== lolB – Outer-membrane lipoprotein LolB in Escherichia coli ==

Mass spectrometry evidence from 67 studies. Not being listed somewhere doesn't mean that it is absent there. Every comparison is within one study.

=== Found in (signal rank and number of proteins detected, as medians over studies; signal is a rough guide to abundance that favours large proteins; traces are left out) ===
- biofilm	no. 660 of 2100 (2 studies, 630 to 690)
- cultured cells	no. 660 of 1800 (51 studies, middle half 560 to 810)
- cultured cells (Escherichia coli with Piromyces finnis)	no. 620 of 1600 (1 study)
- adhered cells	no. 610 of 1000 (1 study)
- cultured cells (Escherichia coli with Escherichia phage hildybeyeler)	no. 1000 of 2400 (1 study)
- biofilm (Proteus mirabilis with Escherichia coli)	no. 1900 of 5300 (1 study)
- cultured cells (Escherichia coli with Escherichia virus T7)	no. 1400 of 2700 (1 study)
- biofilm (Proteus mirabilis with Escherichia coli with Enterococcus faecalis)	no. 2100 of 5700 (1 study)

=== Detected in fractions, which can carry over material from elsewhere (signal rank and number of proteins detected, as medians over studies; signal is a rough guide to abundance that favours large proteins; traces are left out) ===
- cultured cells, membrane vesicles	no. 53 of 1500 (1 study)
- cultured cells, membrane vesicles, gradient fraction 10	no. 46 of 1100 (1 study)
- cultured cells, membrane vesicles, gradient fraction 8	no. 70 of 2000 (1 study)
- cultured cells, membrane vesicles, gradient fraction 11	no. 100 of 1900 (1 study)
- cultured cells, membrane vesicles, gradient fraction 7	no. 130 of 2000 (1 study)
- cultured cells, outer membrane vesicles	no. 50 of 210 (1 study)
- cultured cells, membranes	no. 150 of 1600 (2 studies, 95 to 200)
- cultured cells, membrane vesicles, gradient fraction 6	no. 190 of 2000 (1 study)
- cultured cells, cell surface	no. 130 of 700 (1 study)
- cultured cells, extracellular vesicles	no. 130 of 660 (2 studies, 69 to 200)
- cultured cells, Tris/Triton X-100-soluble fraction	no. 160 of 820 (1 study)
- cultured cells, membrane vesicles, gradient fraction 5	no. 270 of 2000 (1 study)
- cultured cells, insoluble fraction	no. 270 of 2000 (2 studies, 260 to 280)
- cultured cells, membrane vesicles, gradient fraction 4	no. 390 of 2000 (1 study)
- cultured cells, protein aggregates	no. 660 of 2400 (1 study)

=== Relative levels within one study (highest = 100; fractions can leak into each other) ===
- fractions of cultured cells: membrane vesicles 100, membrane vesicles, gradient fraction 10 95, membrane vesicles, gradient fraction 8 87, membrane vesicles, gradient fraction 11 69, down to membrane vesicles, gradient fraction 3 15
- fractions of cultured cells: Tris/Triton X-100-soluble fraction 100, Tris/SDS-soluble fraction 44

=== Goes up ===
- Escherichia coli W3110 Δrha cells carrying a rhamnose-inducible expression vector, grown in LB | periplasmic hGH production (DsbA signal peptide) vs empty vector | 2.2-fold (n=3)
- Escherichia coli W3110 Δrha cells carrying a rhamnose-inducible expression vector, grown in LB | periplasmic hGH production (OmpA signal peptide) vs empty vector | 2-fold (n=3)
- Escherichia coli K-12 DH5α cells grown in M9LB medium | early stationary phase vs exponential phase | 1.5-fold (n=3)
- Escherichia coli BW25113 cells grown anaerobically in LB with nitrate | tusA deletion vs wild type | 1.6-fold (n=3)
- human SNU-C5 colorectal cancer cells | EPEC-1 infection (2 h) vs uninfected | 39-fold (n=2)
- human SNU-C5 colorectal cancer cells | EPEC-2 infection (2 h) vs uninfected | 31-fold (n=2)
- human SNU-C5 colorectal cancer cells | EPEC-1 TirAA infection (2 h) vs uninfected | 47-fold (n=2)

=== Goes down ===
- engineered formatotrophic Escherichia coli K4 strains carrying the mevalonate pathway plasmid | evolved K4Me2 vs K4e parental strain, during mevalonate production | 1.7-fold (n=4)
- soluble fraction of E. coli delta metC cells grown in minimal medium to stationary phase | Resc4 expression vs natural metC expression | 2-fold (n=3)

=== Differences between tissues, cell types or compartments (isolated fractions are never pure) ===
- Escherichia coli K-12 MG1655 cells grown in LB to early stationary phase | Tris/Triton X-100-soluble fraction vs Tris-soluble fraction | quantified only in Triton-soluble (n=3)
- Escherichia coli K-12 MG1655 cells grown in LB to early stationary phase | Tris/SDS-soluble fraction vs Tris-soluble fraction | quantified only in SDS-soluble (n=3)
- Escherichia coli cultured cells | outer membrane vesicles vs parent whole bacteria | quantified only in OMVs (n=3)